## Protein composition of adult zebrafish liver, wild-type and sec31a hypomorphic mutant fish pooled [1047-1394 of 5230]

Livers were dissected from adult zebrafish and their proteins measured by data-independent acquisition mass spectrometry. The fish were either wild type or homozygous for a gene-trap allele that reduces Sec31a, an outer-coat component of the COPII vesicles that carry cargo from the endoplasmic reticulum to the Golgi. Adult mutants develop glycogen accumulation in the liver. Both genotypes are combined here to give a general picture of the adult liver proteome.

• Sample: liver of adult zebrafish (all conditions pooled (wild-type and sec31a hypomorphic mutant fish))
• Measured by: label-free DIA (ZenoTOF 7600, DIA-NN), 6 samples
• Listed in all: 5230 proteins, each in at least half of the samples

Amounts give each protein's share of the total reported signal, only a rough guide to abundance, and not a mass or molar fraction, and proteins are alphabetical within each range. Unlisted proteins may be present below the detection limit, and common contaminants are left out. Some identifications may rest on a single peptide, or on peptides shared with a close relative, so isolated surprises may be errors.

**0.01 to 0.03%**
aadat; abcb7 (Iron-sulfur clusters transporter ABCB7, mitochondrial); abcf3; abcg2a; acad9 (Complex I assembly factor ACAD9, mitochondrial); acot11a (Acyl-coenzyme A thioesterase 11); adgre5b.2 (Adhesion G protein-coupled receptor E5); afg3l2 (AFG3-like AAA ATPase 2); ahnak (AHNAK nucleoprotein); aldh18a1 (Delta-1-pyrroline-5-carboxylate synthase).
aldh1l2 (10-formyltetrahydrofolate dehydrogenase); aldoaa (Fructose-bisphosphate aldolase); anp32e (Acidic leucine-rich nuclear phosphoprotein 32 family member E); anxa13 (Annexin); anxa6 (Annexin); ap2a1; ap2b1 (AP complex subunit beta); apex1 (DNA repair nuclease APEX1); api5 (Apoptosis inhibitor 5); apoa4b.3 (Apolipoprotein A-IV b, tandem duplicate 2).
apoeb (Apolipoprotein Eb); apool (MICOS complex subunit); arcn1b (Coatomer subunit delta); arf4a (ADP-ribosylation factor); arhgdia (Rho GDP-dissociation inhibitor 1); arpc1a (Actin-related protein 2/3 complex subunit); arpc2 (Arp2/3 complex 34 kDa subunit); asns (Asparagine synthetase [glutamine-hydrolyzing]); atp5md (ATP synthase membrane subunit DAPIT, mitochondrial); atp6v1aa (H(+)-transporting two-sector ATPase).
bag2 (BCL2-associated athanogene 2); bxdc2 (Ribosome biogenesis protein BRX1 homolog); bzw1a (eIF5-mimic protein 2-A); camk2d1 (Calcium/calmodulin-dependent protein kinase type II delta 1 chain); cand1 (Cullin-associated NEDD8-dissociated protein 1); capn1 (Calpain-1 catalytic subunit); cars1 (Cysteine--tRNA ligase, cytoplasmic); cavin1b (Caveolae-associated protein 1b); cavin2b (Caveolae-associated protein 2b); cbln10 (Zgc:136272).
ccdc47 (PAT complex subunit CCDC47); cdc73 (Parafibromin); chid1 (Chitinase domain-containing protein 1); clpp (ATP-dependent Clp protease proteolytic subunit); cltcb (Clathrin heavy chain); clybl (Citramalyl-CoA lyase, mitochondrial); cnn3a (Calponin); cnot1 (CCR4-NOT transcription complex subunit 1); cobll1b (Cordon-bleu protein-like 1b); copb1 (Coatomer subunit beta).
copg2 (Coatomer subunit gamma-2); cops2 (COP9 signalosome complex subunit 2); cotl1 (Coactosin-like protein); cox6a1 (Cytochrome c oxidase subunit); cox6b1 (Cytochrome c oxidase subunit); cpox (Oxygen-dependent coproporphyrinogen-III oxidase, mitochondrial); cpvl (Probable serine carboxypeptidase CPVL); cratb (Carnitine O-acetyltransferase b); creb1b (Cyclic AMP-responsive element-binding protein 1b isoform X1); csnk2b (Casein kinase II subunit beta).
cstf2 (Cleavage stimulation factor subunit 2); ctsd (Cathepsin D); cul9; cyp20a1 (Cytochrome P450 20A1); cyp27a3 (Cytochrome P450); cyp2aa4 (Zgc:86915); cyp2x12 (Cytochrome P450 2F2 isoform X1); cyp46a1.2; cyp4t8 (aromatase); cyp4v2b (Cytochrome P450 4V2).
dap1b (Death-associated protein-like 1 homolog); ddo (D-aspartate oxidase); ddx61 (RNA helicase); dera (Deoxyribose-phosphate aldolase); dhodh (Dihydroorotate dehydrogenase (quinone), mitochondrial); dhrs13a.3 (Zgc:101719); dhx15 (ATP-dependent RNA helicase DHX15); dkc1 (H/ACA ribonucleoprotein complex subunit DKC1); dph5 (diphthine methyl ester synthase); dpm1 (Dolichol-phosphate mannosyltransferase subunit 1).
dpp3 (Dipeptidyl peptidase 3); dync1h1 (Cytoplasmic dynein 1 heavy chain 1); echdc3 (Enoyl-CoA hydratase domain-containing protein 3, mitochondrial); eef1d; ehd1a (EH domain-containing protein 1); eif2a (Eukaryotic translation initiation factor 2A); eif3i (Eukaryotic translation initiation factor 3 subunit I); eif4h (Eukaryotic translation initiation factor 4H); eif5 (Eukaryotic translation initiation factor 5); eif5b (Eukaryotic translation initiation factor 5B).
elob (Elongin-B); eloca (Elongin-C); epdl1 (Ependymin-like 1); ewsr1b (EWS RNA-binding protein 1b isoform X3); ezrb (Ezrin); f2 (Prothrombin); farsa (Phenylalanine--tRNA ligase alpha subunit); farsb (Phenylalanine--tRNA ligase beta subunit); fdxr (NADPH:adrenodoxin oxidoreductase, mitochondrial); fermt2 (Fermitin family homolog 2).
flna (Filamin-A isoform X2); foxk1 (Forkhead box K1); fth1a (Ferritin); ftr82 (FinTRIM family, member 82); fuom (Fucose mutarotase); get3 (ATPase GET3); gfus.1 (GDP-L-fucose synthase); glo1 (Lactoylglutathione lyase); glrx5 (Glutaredoxin-related protein 5, mitochondrial); gmps (GMP synthase [glutamine-hydrolyzing]).
gna11b (Guanine nucleotide-binding protein subunit alpha); gnai2; gpx4b (Glutathione peroxidase); gsna (Gelsolin); h1-10 (H1 histone family, member X); hacd3 (Very-long-chain (3R)-3-hydroxyacyl-CoA dehydratase); hacl1 (2-hydroxyacyl-CoA lyase 1); hars (Histidine--tRNA ligase); hbaa2 (Hemoglobin, alpha adult 2); hdac10 (Polyamine deacetylase HDAC10).
hddc3 (Guanosine-3',5'-bis(diphosphate) 3'-pyrophosphohydrolase MESH1); hectd1 (E3 ubiquitin-protein ligase); hibch (3-hydroxyisobutyryl-CoA hydrolase, mitochondrial); hip1 (Huntingtin-interacting protein 1); hmgb2b (High mobility group protein B2); hnrnpa0a (Heterogeneous nuclear ribonucleoprotein A0a); hnrnpl (Heterogeneous nuclear ribonucleoprotein L isoform X1); hnrnpl2 (Heterogeneous nuclear ribonucleoprotein L2); hnrnpm (Heterogeneous nuclear ribonucleoprotein M); hnrnpul1l (Heterogeneous nuclear ribonucleoprotein U-like protein 1).
hpx (Hemopexin); ido1 (Indoleamine 2,3-dioxygenase 1); igf2bp1 (Insulin-like growth factor 2 mRNA-binding protein 1); igf2bp2a (Insulin-like growth factor 2 mRNA-binding protein 2a); igf2bp3 (Insulin-like growth factor 2 mRNA-binding protein 3); ilf3 (Interleukin enhancer-binding factor 3 homolog); ilvbl (2-hydroxyacyl-CoA lyase 2); iqcb1 (IQ calmodulin-binding motif-containing protein 1); itih3b.2 (Uncharacterized protein isoform X5); jupa (Junction plakoglobin a).
khk (Ketohexokinase isoform X1); kpnb1 (Importin subunit beta-1); kpnb3 (Importin-5); kyat3.2 (Kynurenine--oxoglutarate transaminase 3); l2hgdh (L-2-hydroxyglutarate dehydrogenase, mitochondrial); lactb2 (Endoribonuclease LACTB2); lage3 (L antigen family member 3); lamtor5 (Ragulator complex protein LAMTOR5); leg1a (Protein leg1a); lipf (Lipase).
lman2lb (Lectin, mannose-binding 2-like b); LOC100333227; LOC101884968; lonp1 (Lon protease homolog, mitochondrial); lratb.1 (Si:ch73-132f6.5); lrp1ab (Low-density lipoprotein receptor-related protein 1 isoform X1); lrpap1 (Low density lipoprotein receptor-related protein associated protein 1); macroh2a2 (Core histone macro-H2A); mapk14b (Mitogen-activated protein kinase 14B); MARS.
mcfd2 (Mcfd2 protein); med1 (Mediator of RNA polymerase II transcription subunit 1); metap1 (Methionine aminopeptidase 1); mhc1uba (Major histocompatibility complex class I UBA precursor); miox (Inositol oxygenase); mogs (Mannosyl-oligosaccharide glucosidase); mov10b.1 (Putative helicase mov-10-B.1); mrto4 (Ribosome assembly factor mrt4); msna (Moesin a); mtdha (Metadherin a).
mvd (Diphosphomevalonate decarboxylase); naxe (NAD(P)H-hydrate epimerase); nccrp1 (F-box only protein 50); ndufa1 (NADH dehydrogenase [ubiquinone] 1 alpha subcomplex subunit 1); ndufs8a (NADH dehydrogenase [ubiquinone] iron-sulfur protein 8, mitochondrial); ndufv3 (NADH dehydrogenase [ubiquinone] flavoprotein 3, mitochondrial isoform X3); necap2 (Adaptin ear-binding coat-associated protein 2); nedd8 (Ubiquitin-like protein NEDD8); nhp2 (H/ACA ribonucleoprotein complex subunit 2-like protein); ninl (Ninein-like protein isoform X5).
nit1 (Deaminated glutathione amidase); nit2 (omega-amidase); nmnat1 (Nicotinamide-nucleotide adenylyltransferase); nomo (BOS complex subunit NOMO1); nono (Non-POU domain-containing octamer-binding protein isoform X2); nop58 (Nucleolar protein 58); npl (N-acetylneuraminate lyase); npm1b (Nucleophosmin); nsfl1c (NSFL1 cofactor p47); nucb2a (Nucleobindin 2a).
nucb2b (Nucleobindin 2b); nucks1a (Nuclear casein kinase and cyclin-dependent kinase substrate 1); nudt21 (Cleavage and polyadenylation specificity factor subunit 5); oplah (5-oxoprolinase); osbpl2b (Oxysterol-binding protein); osgep (tRNA N6-adenosine threonylcarbamoyltransferase); pabpn1 (Pabpn1 protein); Pacsin1; pafah1b1b (Lissencephaly-1 homolog B); paics (Bifunctional phosphoribosylaminoimidazole carboxylase/phosphoribosylaminoimidazole succinocarboxamide synthetase isoform X2).
pank4 (4'-phosphopantetheine phosphatase); pdap1a (Pdgfa-associated protein 1a); pdap1b (Pdgfa associated protein 1); pdcd5 (Programmed cell death protein 5); pdcd6ip (Programmed cell death 6-interacting protein); pdhx (Dihydrolipoamide acetyltransferase component of pyruvate dehydrogenase complex); pdia7 (Protein disulfide-isomerase); pecr (Peroxisomal trans-2-enoyl-CoA reductase); pfas (Phosphoribosylformylglycinamidine synthase); pfdn2 (Prefoldin subunit 2).
pfn2b (Profilin); phyh (Phytanoyl-CoA dioxygenase, peroxisomal); phykpl (5-phosphohydroxy-L-lysine phospho-lyase); pitpnb (Phosphatidylinositol transfer protein beta isoform); plecb (Plectin b); plekha6; plg (Plasminogen); plgrkt (Plasminogen receptor (KT)); pmm2 (Phosphomannomutase); pnp4b (Purine nucleoside phosphorylase).
pon2 (Paraoxonase); ppm1ba (Protein phosphatase 1B); ppm1g (Protein phosphatase 1G); ppp1r1b (Protein phosphatase 1 regulatory subunit 1B); ppp1r3aa (Uncharacterized protein ppp1r3aa isoform X2); prkra (Interferon-inducible double-stranded RNA-dependent protein kinase activator A homolog); prune (Exopolyphosphatase PRUNE1); prxl2a (Peroxiredoxin-like 2A); psma6a (Proteasome subunit alpha type); psmb5 (Proteasome subunit beta).
psmd12 (26S proteasome non-ATPase regulatory subunit 12); psmd14 (26S proteasome non-ATPase regulatory subunit 14); psme2 (Proteasome activator complex subunit 2); psme3 (Proteasome activator complex subunit 3); psmf1 (Proteasome inhibitor PI31 subunit); ptgr1.1 (Prostaglandin reductase 1); ptmaa (Prothymosin alpha-A); puf60b (Poly(U)-binding-splicing factor PUF60-B); pxmp2 (Peroxisomal membrane protein 2); pygma (Alpha-1,4 glucan phosphorylase).
qars1 (Glutaminyl-tRNA synthetase); rab11bb (small monomeric GTPase); rab14 (Ras-related protein Rab-14); rab1aa (RAB1A, member RAS oncogene family a); rab2a (RAB2A, member RAS oncogene family); rap1ab (Ras-related protein Rap-1b); rap1b (Ras-related protein Rap-1b); rbm8a (RNA-binding protein 8A); retsat.1 (All-trans-retinol 13,14-reductase); rpl22l1 (Large ribosomal subunit protein eL22).
rpl7l1 (Ribosomal protein L7-like 1); rps17 (Small ribosomal subunit protein eS17); rsl1d1 (Ribosomal L1 domain-containing protein 1); rtn1a (Reticulon); ruvbl2 (RuvB-like 2); scinlb (Macrophage-capping protein); sec22bb (Vesicle-trafficking protein SEC22b-B); sec24a (Protein transport protein Sec24A isoform X2); sec24c (Protein transport protein Sec24C); sec24d (Protein transport protein Sec24D).
selenoj (Selenoprotein J); selenot1b (Thioredoxin reductase-like selenoprotein T1b); sept8a (Septin-8-A); serbp1b (SERPINE1 mRNA-binding protein 1 isoform X1); seta (SET nuclear proto-oncogene a); sgta (Small glutamine-rich tetratricopeptide repeat-containing protein alpha); si:ch211-152c8.5 (Protein phosphatase 1 regulatory subunit 3G); si:ch211-210c8.6 (Uncharacterized protein si:ch211-210c8.6); si:dkey-286h2.3 (Cytochrome P450 CYP2X12); si:dkey-51e6.1 (14 kDa phosphohistidine phosphatase).
si:dkey-8k3.2; si:rp71-36a1.1 (Uncharacterized protein si:rp71-36a1.1 isoform X1); si:zfos-411a11.2; sirt2 (NAD-dependent protein deacetylase sirtuin-2); skp1 (S-phase kinase-associated protein 1); slc25a21 (Mitochondrial 2-oxodicarboxylate carrier); slc27a1b (long-chain-fatty-acid--CoA ligase); slc67a1 (Organic cation transporter-like protein 2); SNRPD3; Snrpn.
snx3 (Sorting nexin-3); srd5a2a (3-oxo-5-alpha-steroid 4-dehydrogenase); srp54 (Signal recognition particle subunit SRP54); srp9 (Signal recognition particle 9 kDa protein); srprb (Signal recognition particle receptor subunit beta); srsf6a (Serine and arginine rich splicing factor 6a isoform X1); srsf7a (Serine and arginine rich splicing factor 7a isoform X2); ssb (Lupus La protein); stat5a (Signal transducer and activator of transcription); stom (Stomatin).
sub1a (Activated RNA polymerase II transcriptional coactivator p15); sult3st2 (Sulfotransferase); sumo1 (Small ubiquitin-related modifier 1); taf15 (TATA-binding protein-associated factor 2N isoform X2); tars1 (threonine--tRNA ligase); tbl2 (Transducin (Beta)-like 2); tcea3 (Transcription elongation factor A protein 3 isoform X1); tdo2a (Tryptophan 2,3-dioxygenase A); thnsl2 (Threonine synthase-like 2); tjp2a (Tight junction protein 2a (zona occludens 2)).
tkfc (Triokinase/FMN cyclase); tm7sf2 (Delta(14)-sterol reductase TM7SF2); tma7 (Translation machinery-associated protein 7); tmed5 (Transmembrane emp24 domain-containing protein 5 precursor); tmed9 (Transmembrane emp24 domain-containing protein 9 precursor); tmem120ab (Transmembrane protein 120A-like isoform X2); tmem214 (Transmembrane protein 214); tmem63a (CSC1-like protein 1); tnpo2a (Transportin 2 (Importin 3, Karyopherin beta 2b)); TOM70.
tp53rk (non-specific serine/threonine protein kinase); tpd52l2b (Tpd52 like 2b isoform X10); tuba5 (Tubulin alpha chain); ube2ib (SUMO-conjugating enzyme UBC9-B); UBE2L3; uchl3 (Ubiquitin carboxyl-terminal hydrolase); uchl5 (Ubiquitin carboxyl-terminal hydrolase); ucp1 (Dicarboxylate carrier UCP2); ufl1 (E3 UFM1-protein ligase 1); ugt1a4 (UDP-glucuronosyltransferase).
ugt5b4 (UDP glucuronosyltransferase 5 family, polypeptide B4); uqcc3 (Ubiquinol-cytochrome-c reductase complex assembly factor 3); uso1 (General vesicular transport factor p115); usp14 (Ubiquitin carboxyl-terminal hydrolase); vapa; vapal (Vesicle-associated membrane protein-associated protein A); vapb (VAMP (vesicle-associated membrane protein)-associated protein B and C); vat1 (Synaptic vesicle membrane protein VAT-1 homolog); vclb (Vinculin); vdac1 (Non-selective voltage-gated ion channel VDAC1).
vtg7 (Vitellogenin 7 precursor); vtnb (Vitronectin b); wasla (Actin nucleation-promoting factor WASL); wu:fd55e12 (D-arabinitol 2-dehydrogenase [ribulose-forming]); xpnpep1 (Xaa-Pro aminopeptidase 1); ywhabl (Tyrosine 3-monooxygenase/tryptophan 5-monooxygenase activation protein, beta polypeptide like); ywhae1 (14-3-3 protein epsilon); ywhae2 (14-3-3 protein epsilon); zgc:101569 (Uncharacterized protein LOC449822 isoform 1); zgc:103601 (arylamine N-acetyltransferase).
zgc:112271 (Uncharacterized protein LOC553698); zgc:158549 (ethanolamine kinase); zgc:162297 (Uncharacterized protein LOC555865); zgc:162816; zgc:194209 (Uncharacterized protein LOC570908); zgc:63587 (Uncharacterized protein isoform X1); zgc:85777 (Zgc:85777); zmpste24 (CAAX prenyl protease).